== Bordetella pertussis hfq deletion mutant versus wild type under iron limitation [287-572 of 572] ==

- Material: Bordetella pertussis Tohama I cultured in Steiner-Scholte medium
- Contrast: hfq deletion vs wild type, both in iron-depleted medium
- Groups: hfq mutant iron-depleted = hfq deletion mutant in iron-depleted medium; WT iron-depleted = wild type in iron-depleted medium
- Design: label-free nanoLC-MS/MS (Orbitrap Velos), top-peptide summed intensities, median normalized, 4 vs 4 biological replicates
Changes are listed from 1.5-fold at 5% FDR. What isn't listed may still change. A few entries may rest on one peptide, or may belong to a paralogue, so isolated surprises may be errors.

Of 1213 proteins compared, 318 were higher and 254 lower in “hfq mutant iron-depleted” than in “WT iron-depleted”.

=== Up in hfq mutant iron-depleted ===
lolB (Outer-membrane lipoprotein LolB): 3.3-fold, 4/4 agree, q=9e-06; BP0454 (Exported protein): 3.2-fold, 4/4 agree, q=0.002; dnaX (DNA polymerase III subunit gamma/tau): 3.2-fold, 4/4 agree, q=2e-05; BP1220 (Phytoene synthase): 3.2-fold, 4/4 agree, q=6e-05; mucD (Probable periplasmic serine endoprotease DegP-like): 3.1-fold, 4/4 agree, q=0.0003; ychF (Ribosome-binding ATPase YchF): 3.1-fold, 4/4 agree, q=3e-05; fabZ (3-hydroxyacyl-[acyl-carrier-protein] dehydratase FabZ): 3.1-fold, 4/4 agree, q=5e-05; BP3116 (site-specific DNA-methyltransferase (adenine-specific)): 3.1-fold, 4/4 agree, q=0.0003; ftsA (Cell division protein FtsA): 3.1-fold, 4/4 agree, q=0.0005; aroE (Shikimate dehydrogenase (NADP(+))): 3-fold, 4/4 agree, q=2e-05; BP0624 (Substrate-CoA ligase): 3-fold, 4/4 agree, q=0.02; mpl (UDP-N-acetylmuramate--L-alanyl-gamma-D-glutamyl-meso-2,6-diaminoheptandioate ligase): 3-fold, 4/4 agree, q=0.0001; pgm (Phosphoglucomutase): 3-fold, 4/4 agree, q=9e-06; bfrE (Probable TonB-dependent receptor for iron transport): 3-fold, 4/4 agree, q=0.003; murC (UDP-N-acetylmuramate--L-alanine ligase): 2.9-fold, 4/4 agree, q=0.002; BP3489 (CinA C-terminal domain-containing protein): 2.9-fold, 4/4 agree, q=3e-05; BP2645 (IclR-family regulatory protein): 2.9-fold, 4/4 agree, q=0.02; fahA (fumarylacetoacetase): 2.9-fold, 4/4 agree, q=0.003; BP3253 (Conserved exported protein): 2.9-fold, 4/4 agree, q=0.0007; gltB (Glutamate synthase [NADPH] large chain): 2.8-fold, 4/4 agree, q=0.001; nadK (NAD kinase): 2.8-fold, 4/4 agree, q=0.0006; BP0627 (Probable enoyl-CoA hydratase/isomerase): 2.7-fold, 4/4 agree, q=0.01; bplC (Lipopolysaccharide biosynthesis protein): 2.6-fold, 4/4 agree, q=0.002; smc (Chromosome partition protein Smc): 2.6-fold, 4/4 agree, q=2e-05.
serC (Phosphoserine aminotransferase): 2.6-fold, 4/4 agree, q=4e-05; BP1360 (2-dehydropantoate 2-reductase): 2.6-fold, 4/4 agree, q=0.005; BP2909 (Protease TldD): 2.6-fold, 4/4 agree, q=7e-05; BP0723 (Probable ABC transporter, ATP-binding protein): 2.6-fold, 4/4 agree, q=0.01; lysA (Diaminopimelate decarboxylase): 2.6-fold, 4/4 agree, q=2e-05; fur (Ferric uptake regulation protein): 2.5-fold, 4/4 agree, q=0.003; dnaA (Chromosomal replication initiator protein DnaA): 2.5-fold, 4/4 agree, q=0.005; BP2549 (Sugar transport protein): 2.5-fold, 4/4 agree, q=0.03; BP3827 (Exported protein): 2.5-fold, 4/4 agree, q=9e-05; acnA (Aconitate hydratase): 2.4-fold, 4/4 agree, q=0.0003; murD (UDP-N-acetylmuramoylalanine--D-glutamate ligase): 2.4-fold, 4/4 agree, q=0.0002; ptxA (Pertussis toxin subunit 1): 2.4-fold, 4/4 agree, q=0.0006; BP3543 (D-isomer specific 2-hydroxyacid dehydrogenase): 2.4-fold, 4/4 agree, q=6e-05; BP1445 (Probable acyl-CoA dehydrogenase): 2.4-fold, 4/4 agree, q=0.01; ptxD (Pertussis toxin subunit 4): 2.4-fold, 4/4 agree, q=0.0006; BP2411 (Heme-binding protein): 2.3-fold, 4/4 agree, q=0.0009; hscA (Chaperone protein HscA homolog): 2.2-fold, 4/4 agree, q=0.002; BP3524 (Acetyltransferase): 2.2-fold, 4/4 agree, q=0.0005; BP3468 (Molybdenum cofactor sulfurase middle domain-containing protein): 2.2-fold, 4/4 agree, q=0.001; thiD (hydroxymethylpyrimidine kinase): 2.2-fold, 4/4 agree, q=0.002; nuoL (NADH-ubiquinone oxidoreductase, chain L): 2.2-fold, 4/4 agree, q=0.02; BP3727 (Glycosyl transferases): 2.2-fold, 4/4 agree, q=0.003; dxs (1-deoxy-D-xylulose-5-phosphate synthase): 2.2-fold, 4/4 agree, q=0.001; BP3403 (UTP--glucose-1-phosphate uridylyltransferase): 2.1-fold, 4/4 agree, q=4e-05.
mnmA (tRNA-specific 2-thiouridylase MnmA): 2.1-fold, 4/4 agree, q=0.0002; putA (Bifunctional protein PutA): 2.1-fold, 4/4 agree, q=0.05; murE (Multifunctional fusion protein): 2.1-fold, 4/4 agree, q=9e-05; purK (N5-carboxyaminoimidazole ribonucleotide synthase): 2.1-fold, 4/4 agree, q=0.03; ptlF (Type IV secretion system protein PtlF): 2.1-fold, 4/4 agree, q=0.001; BP0183 (Exported protein): 2.1-fold, 4/4 agree, q=0.02; BP1446 (3-hydroxyisobutyryl-CoA hydrolase): 2.1-fold, 4/4 agree, q=0.001; trmB (tRNA (guanine-N(7)-)-methyltransferase): 2.1-fold, 4/4 agree, q=0.02; rpsI (Small ribosomal subunit protein uS9): 2-fold, 4/4 agree, q=0.001; moaD (Molybdopterin synthase sulfur carrier subunit): 2-fold, 4/4 agree, q=0.01; bvgR (Regulatory protein BvgR): 2-fold, 4/4 agree, q=0.0003; BP2329 (Transferase): 2-fold, 4/4 agree, q=0.006; BP0569 (SAM-dependent MTase RsmB/NOP-type domain-containing protein): 2-fold, 4/4 agree, q=0.005; glnH (Glutamine-binding periplasmic protein): 2-fold, 4/4 agree, q=0.005; bplA (Probable oxidoreductase): 2-fold, 4/4 agree, q=0.05; BP0977 (Protein tas): 2-fold, 4/4 agree, q=0.002; nemA (N-ethylmaleimide reductase): 1.9-fold, 4/4 agree, q=0.008; aroA (3-phosphoshikimate 1-carboxyvinyltransferase): 1.9-fold, 4/4 agree, q=0.0006; gabD (Succinate-semialdehyde dehydrogenase [NADP+]): 1.9-fold, 4/4 agree, q=0.008; BP3503 (LysR-family transcriptional regulator): 1.9-fold, 4/4 agree, q=0.02; panC (Pantothenate synthetase): 1.9-fold, 4/4 agree, q=0.01; BP0561 (Exported protein): 1.9-fold, 4/4 agree, q=0.001; accA (Acetyl-coenzyme A carboxylase carboxyl transferase subunit alpha): 1.9-fold, 4/4 agree, q=0.0005; BP2068 (Exported protein): 1.9-fold, 4/4 agree, q=0.004.
BP3277 (enoyl-CoA hydratase): 1.9-fold, 4/4 agree, q=0.03; BP1563 (Chromate reductase): 1.9-fold, 4/4 agree, q=0.002; coaX (Type III pantothenate kinase): 1.8-fold, 4/4 agree, q=0.02; exbD (Biopolymer transport protein ExbD/TolR): 1.8-fold, 4/4 agree, q=0.003; BP2788 (PIN domain-containing protein): 1.8-fold, 4/4 agree, q=0.0009; BP2156 (Flavodoxin-like fold domain-containing protein): 1.8-fold, 4/4 agree, q=0.008; BP0533 (Probable transcriptional regulator): 1.8-fold, 4/4 agree, q=0.01; gcdH (glutaryl-CoA dehydrogenase (ETF)): 1.8-fold, 4/4 agree, q=0.02; ilvD1 (Dihydroxy-acid dehydratase 1): 1.8-fold, 4/4 agree, q=0.001; BP0983 (LysR-family transcriptional regulator): 1.8-fold, 4/4 agree, q=0.05; BP0250 (Exported protein): 1.7-fold, 4/4 agree, q=0.002; BP3734 (SCO1/SenC family protein): 1.7-fold, 4/4 agree, q=0.01; nusB (Transcription antitermination protein NusB): 1.7-fold, 4/4 agree, q=0.0009; BP3063 (Aminohydrolase): 1.7-fold, 4/4 agree, q=0.03; proA (Gamma-glutamyl phosphate reductase): 1.7-fold, 4/4 agree, q=0.005; mutL (DNA mismatch repair protein MutL): 1.7-fold, 4/4 agree, q=0.03; rpoP (Nitrogen regulatory IIA protein): 1.7-fold, 4/4 agree, q=0.002; BP3710 (TetR-family transcriptional regulator): 1.7-fold, 4/4 agree, q=0.01; aceE (Pyruvate dehydrogenase E1 component): 1.7-fold, 4/4 agree, q=0.003; sdhA (Succinate dehydrogenase flavoprotein subunit): 1.7-fold, 4/4 agree, q=0.003; uvrB (UvrABC system protein B): 1.7-fold, 4/4 agree, q=0.01; rplV (Large ribosomal subunit protein uL22): 1.7-fold, 4/4 agree, q=0.004; sodB (Superoxide dismutase [Fe]): 1.7-fold, 4/4 agree, q=0.04; BP3467 (Exported protein): 1.6-fold, 4/4 agree, q=0.004.
BP1581 (Oxidoreductase): 1.6-fold, 4/4 agree, q=0.03; rsmH (Ribosomal RNA small subunit methyltransferase H): 1.6-fold, 4/4 agree, q=0.009; mraZ (Transcriptional regulator MraZ): 1.6-fold, 4/4 agree, q=0.02; BP2581 (Uncharacterized protein): 1.6-fold, 4/4 agree, q=0.007; argH (Argininosuccinate lyase): 1.6-fold, 4/4 agree, q=0.003; BP0465 (Probable aldehyde dehydrogenase): 1.6-fold, 4/4 agree, q=0.006; engB (Probable GTP-binding protein EngB): 1.6-fold, 4/4 agree, q=0.01; BP2291 (D-malate dehydrogenase (decarboxylating)): 1.6-fold, 4/4 agree, q=0.03; BP0559 (Probable aminotransferase): 1.6-fold, 4/4 agree, q=0.003; rpmA (Large ribosomal subunit protein bL27): 1.6-fold, 4/4 agree, q=0.007; rplQ (Large ribosomal subunit protein bL17): 1.6-fold, 4/4 agree, q=0.003; BP0924 (Transcriptional regulator): 1.6-fold, 4/4 agree, q=0.008; BP3823 (DUF3460 family protein): 1.6-fold, 4/4 agree, q=0.04; lpxC (UDP-3-O-acyl-N-acetylglucosamine deacetylase): 1.5-fold, 4/4 agree, q=0.05; hupB (DNA-binding protein Hu-beta): 1.5-fold, 4/4 agree, q=0.01; murG (UDP-N-acetylglucosamine--N-acetylmuramyl-(pentapeptide) pyrophosphoryl-undecaprenol N-acetylglucosamine transferase): 1.5-fold, 4/4 agree, q=0.02; ubiE (Ubiquinone/menaquinone biosynthesis C-methyltransferase UbiE): 1.5-fold, 4/4 agree, q=0.01; rplR (Large ribosomal subunit protein uL18): 1.5-fold, 4/4 agree, q=0.003; secA (Protein translocase subunit SecA): 1.5-fold, 4/4 agree, q=0.003; acsA (Acetyl-coenzyme A synthetase): 1.5-fold, 4/4 agree, q=0.002; glnS (Glutamine--tRNA ligase): 1.5-fold, 4/4 agree, q=0.007; livJ (Leu/ile/val-binding protein): 1.5-fold, 4/4 agree, q=0.01.

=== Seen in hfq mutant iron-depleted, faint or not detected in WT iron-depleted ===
BP2636 (Exported protein): 4/4 replicates; BP2692 (ABC-transport protein, solute-binding component): 4/4 replicates; BP2802 (Exported protein): 4/4 replicates; ruvA (Holliday junction branch migration complex subunit RuvA): 4/4 replicates; BP1304 (Uncharacterized protein): 4/4 replicates; BP0722 (Probable amidase): 4/4 replicates; lipA (Lipoyl synthase): 4/4 replicates; mobB (Molybdopterin-guanine dinucleotide biosynthesis protein B): 4/4 replicates; BP3146 (asparagine synthase (glutamine-hydrolyzing)): 4/4 replicates; BP1707 (ABC-transport protein, ATP-binding component): 4/4 replicates.
metC (Cystathionine beta-lyase): 4/4 replicates; bcrH2 (Regulatory protein): 4/4 replicates; BP3802 (Extracellular solute-binding protein): 4/4 replicates; BP2703 (Putative NAD(P)H nitroreductase): 4/4 replicates; betT (High-affinity choline transport protein): 4/4 replicates; phaA (PH adaptation potassium efflux protein): 4/4 replicates; BP3304 (Enoyl-CoA hydratase): 4/4 replicates; BP1363 (Amino-acid ABC transporter, permease protein): 4/4 replicates; BP0806 (methylaspartate ammonia-lyase): 4/4 replicates; BP2712 (Exported protein): 4/4 replicates.
hurR (Heme uptake transmembrane sensor): 4/4 replicates; ribE (Riboflavin synthase): 4/4 replicates; orn (Oligoribonuclease): 4/4 replicates; BP3845 (Nitroreductase family protein): 4/4 replicates; pmi (Mannose-6-phosphate isomerase): 4/4 replicates; pitA (Phosphate transporter): 4/4 replicates; truA (tRNA pseudouridine synthase A): 4/4 replicates; BP2478 (Membrane transport protein): 4/4 replicates; pstB (Phosphate import ATP-binding protein PstB): 4/4 replicates; BP0888 (GntR-family transcriptional regulator): 4/4 replicates.
BP1062 (Probable aminotransferase): 4/4 replicates; brkB (Serum resistance protein): 4/4 replicates; BP0305 (High-affinity branched-chain amino acid transporter, ATP-binding protein): 4/4 replicates; BP3435 (DUF6817 domain-containing protein): 4/4 replicates; BP0582 (Isochorismatase): 4/4 replicates; kdkA (3-deoxy-D-manno-octulosonic acid kinase): 4/4 replicates; ftsW (Probable peptidoglycan glycosyltransferase FtsW): 4/4 replicates; bioA (Adenosylmethionine-8-amino-7-oxononanoate aminotransferase): 4/4 replicates; ogt (Methylated-DNA--protein-cysteine methyltransferase): 4/4 replicates; mutM (Formamidopyrimidine-DNA glycosylase): 4/4 replicates.
BP2158 (Sigma-54-dependent transcriptional regulator): 4/4 replicates; ruvC (Crossover junction endodeoxyribonuclease RuvC): 4/4 replicates; BP1706 (Probable ATP-binding protein YbiT): 4/4 replicates; ctaD (Cytochrome c oxidase subunit 1): 4/4 replicates; BP1729 (Pyridine nucleotide-disulfide oxidoreductase): 4/4 replicates; BP0069 (Exported protein): 4/4 replicates; gph (Phosphoglycolate phosphatase): 4/4 replicates; BP0437 (LysR-family transcriptional regulator): 4/4 replicates; BP2301 (Amidohydrolase): 4/4 replicates; BP3144 (Glycosyltransferase): 4/4 replicates.
BP3083 (Regulatory protein): 4/4 replicates; ubiJ (Ubiquinone biosynthesis accessory factor UbiJ): 4/4 replicates; sigE (RNA polymerase sigma factor): 4/4 replicates; phaD (PH adaptation potassium efflux protein): 4/4 replicates; BP2894 (LysR-family transcriptional regulator): 4/4 replicates; BP0636 (Uncharacterized protein): 4/4 replicates; rnhB (Ribonuclease HII): 4/4 replicates.

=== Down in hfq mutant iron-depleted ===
lpdA (Dihydrolipoyl dehydrogenase): 2.1-fold, 4/4 agree, q=0.002; BP0117 (Uncharacterized protein): 2.1-fold, 4/4 agree, q=0.0004; BP2713 (Hydrolase): 2.1-fold, 4/4 agree, q=0.009; minC (Probable septum site-determining protein MinC): 2-fold, 4/4 agree, q=0.01; BP3066 (Methylenetetrahydrofolate reductase): 2-fold, 4/4 agree, q=0.0007; BP2308 (Probable transcriptional regulatory protein BP2308): 2-fold, 4/4 agree, q=0.0003; trxC (Thioredoxin 2): 2-fold, 4/4 agree, q=0.03; BP3344 (Proline-rich inner membrane protein): 2-fold, 4/4 agree, q=0.02; uppS (Isoprenyl transferase): 2-fold, 4/4 agree, q=0.0006.
BP3047 (Cell division protein ZapA): 2-fold, 4/4 agree, q=0.003; tmk (Thymidylate kinase): 2-fold, 4/4 agree, q=0.0003; queC (7-cyano-7-deazaguanine synthase): 1.9-fold, 4/4 agree, q=0.02; BP3345 (TolR-like translocation protein): 1.9-fold, 4/4 agree, q=0.001; parB (Probable chromosome partitioning protein ParB): 1.9-fold, 4/4 agree, q=0.002; BP0121 (Probable extracellular solute-binding protein): 1.9-fold, 4/4 agree, q=0.04; rpsK (Small ribosomal subunit protein uS11): 1.9-fold, 4/4 agree, q=0.003; BP1569 (Lipoprotein): 1.9-fold, 4/4 agree, q=0.003; BP3268 (peptidoglycan lytic exotransglycosylase): 1.9-fold, 4/4 agree, q=0.04.
BP3217 (OsmC-like protein): 1.8-fold, 4/4 agree, q=0.03; BP3575 (Exported protein): 1.8-fold, 4/4 agree, q=0.01; BP2012 (DUF2863 family protein): 1.8-fold, 4/4 agree, q=0.003; der (GTPase Der): 1.8-fold, 4/4 agree, q=0.0003; BP3218 (Membrane protein): 1.8-fold, 4/4 agree, q=0.01; BP2534 (Exported protein): 1.8-fold, 4/4 agree, q=0.05; lpxD (UDP-3-O-acylglucosamine N-acyltransferase): 1.8-fold, 4/4 agree, q=0.0003; pyrB (Aspartate carbamoyltransferase): 1.8-fold, 4/4 agree, q=0.0007; rplL (Large ribosomal subunit protein bL12): 1.8-fold, 4/4 agree, q=0.01.
fabH (Beta-ketoacyl-[acyl-carrier-protein] synthase III): 1.8-fold, 4/4 agree, q=0.0006; BP3448 (DUF2946 family protein): 1.8-fold, 4/4 agree, q=0.02; thyA (Thymidylate synthase): 1.8-fold, 4/4 agree, q=0.0003; lolC (Lipoprotein releasing system transmembrane protein): 1.8-fold, 4/4 agree, q=0.01; trpA (Tryptophan synthase alpha chain): 1.8-fold, 4/4 agree, q=0.004; prs (Ribose-phosphate pyrophosphokinase): 1.7-fold, 4/4 agree, q=0.03; bhuT (Hemin binding protein): 1.7-fold, 4/4 agree, q=0.01; hemC (Porphobilinogen deaminase): 1.7-fold, 4/4 agree, q=0.004; rplI (Large ribosomal subunit protein bL9): 1.7-fold, 4/4 agree, q=0.0009.
acrB (Efflux pump membrane transporter): 1.7-fold, 4/4 agree, q=0.02; BP2364 (GntR-family transcriptional regulator): 1.7-fold, 4/4 agree, q=0.02; dnaK (Chaperone protein DnaK): 1.7-fold, 4/4 agree, q=0.002; BP1296 (Lipoprotein): 1.7-fold, 4/4 agree, q=0.004; BP0535 (Probable carboxymuconolactone decarboxylase): 1.7-fold, 4/4 agree, q=0.0009; fmt (Methionyl-tRNA formyltransferase): 1.7-fold, 4/4 agree, q=0.02; BP1512 (CENP-V/GFA domain-containing protein): 1.7-fold, 4/4 agree, q=0.01; htpG (Chaperone protein HtpG): 1.7-fold, 4/4 agree, q=0.005; oplaH (5-oxoprolinase): 1.7-fold, 4/4 agree, q=0.002.
uup (ATP-binding protein Uup): 1.7-fold, 4/4 agree, q=0.02; lapB (Lipopolysaccharide assembly protein B): 1.7-fold, 4/4 agree, q=0.01; bhuS (Hemin transport protein): 1.7-fold, 4/4 agree, q=0.006; prlC (oligopeptidase A): 1.7-fold, 4/4 agree, q=0.009; BP2072 (Lipoprotein): 1.7-fold, 4/4 agree, q=0.0006; BP2953 (YbhB/YbcL family Raf kinase inhibitor-like protein): 1.7-fold, 4/4 agree, q=0.003; BP0169 (Exported protein): 1.6-fold, 4/4 agree, q=0.001; BP3425 (Carbonic anhydrase): 1.6-fold, 4/4 agree, q=0.03; qor (Quinone oxidoreductase): 1.6-fold, 4/4 agree, q=0.002.
pdxH (Pyridoxine/pyridoxamine 5'-phosphate oxidase): 1.6-fold, 4/4 agree, q=0.003; rne (Ribonuclease E): 1.6-fold, 4/4 agree, q=0.003; glmU (Bifunctional protein GlmU): 1.6-fold, 4/4 agree, q=0.004; srpH (serine O-acetyltransferase): 1.6-fold, 4/4 agree, q=0.01; panD (Aspartate 1-decarboxylase): 1.6-fold, 4/4 agree, q=0.002; BP0102 (serine-type D-Ala-D-Ala carboxypeptidase): 1.6-fold, 4/4 agree, q=0.005; BP0177 (Lipoprotein): 1.6-fold, 4/4 agree, q=0.01; BP0459 (Membrane protein): 1.6-fold, 4/4 agree, q=0.03; trpB (Tryptophan synthase beta chain): 1.6-fold, 4/4 agree, q=0.009.
clpB (Chaperone protein ClpB): 1.6-fold, 4/4 agree, q=0.004; odhL (Dihydrolipoyl dehydrogenase): 1.5-fold, 4/4 agree, q=0.003; ruvB (Holliday junction branch migration complex subunit RuvB): 1.5-fold, 4/4 agree, q=0.003; BP3528 (Cys/Met metabolism PLP-dependent enzyme): 1.5-fold, 4/4 agree, q=0.01; accD (Acetyl-coenzyme A carboxylase carboxyl transferase subunit beta): 1.5-fold, 4/4 agree, q=0.01; BP1611 (Translational inhibitor): 1.5-fold, 4/4 agree, q=0.01; thiG (Thiazole synthase): 1.5-fold, 4/4 agree, q=0.004; BP3571 (branched-chain-amino-acid transaminase): 1.5-fold, 4/4 agree, q=0.02; ompR (Two component response regulator): 1.5-fold, 4/4 agree, q=0.02.
gyrB (DNA gyrase subunit B): 1.5-fold, 4/4 agree, q=0.003; bamA (Outer membrane protein assembly factor BamA): 1.5-fold, 4/4 agree, q=0.003; ffh (Signal recognition particle protein): 1.5-fold, 4/4 agree, q=0.002.

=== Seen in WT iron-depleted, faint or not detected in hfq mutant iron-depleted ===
BP1148 (Purine nucleoside phosphorylase): 4/4 replicates; BP2039 (Amidase): 4/4 replicates; dadX (Alanine racemase): 4/4 replicates; BP2177 (N-acetyltransferase domain-containing protein): 4/4 replicates; idnO (Gluconate 5-dehydrogenase): 4/4 replicates; BP1541 (Cys-tRNA(Pro)/Cys-tRNA(Cys) deacylase): 4/4 replicates; priA (Replication restart protein PriA): 4/4 replicates; mrcA (Penicillin-binding protein 1A): 4/4 replicates; BP2688 (Integral membrane zinc-metalloprotease): 4/4 replicates; BP0198 (GntR-family transcriptional regulator): 4/4 replicates; BP1985 (Oligopeptide transport integral membrane protein): 4/4 replicates; nodI (ABC, transporter, ATP-binding protein): 4/4 replicates; BP1256 (Carboxymethylenebutenolidase): 4/4 replicates; BP2661 (Exported protein): 4/4 replicates; BP3237 (Binding-protein-dependent transport protein (Periplasmic)): 4/4 replicates; BP2341 (Conserved hypothetical lipoprotein): 4/4 replicates; BP2180 (AI-2E family transporter): 4/4 replicates.
BP1467 (Iron-sulfur cluster carrier protein): 4/4 replicates; BP3511 (Uncharacterized protein): 4/4 replicates; hemH (Ferrochelatase): 4/4 replicates; thiF (Adenylyltransferase): 4/4 replicates; BP0354 (Probable ornithine cyclodeaminase): 4/4 replicates; lnt (Putative apolipoprotein N-acyltransferase): 4/4 replicates; BP2806 (Magnesium transporter MgtE): 4/4 replicates; BP1219 (Phytoene synthase): 4/4 replicates; paaX (Phenylacetic acid degradation operon negative regulatory protein): 4/4 replicates; BP3829 (Amino acid ABC transporter permease protein): 4/4 replicates; BP3750 (S-formylglutathione hydrolase): 4/4 replicates; waaF (Heptosyltransferase II): 4/4 replicates; BP3865 (Response regulator protein): 4/4 replicates; BP1448 (Medium/long-chain acyl-CoA thioesterase YigI): 4/4 replicates; BP0630 (Probable transcriptional regulator): 4/4 replicates; thiL (Thiamine-monophosphate kinase): 4/4 replicates; bopN (Outer protein N): 4/4 replicates.
modC (Molybdenum import ATP-binding protein ModC): 4/4 replicates; BP0872 (ABC transporter, ATP-binding protein): 4/4 replicates.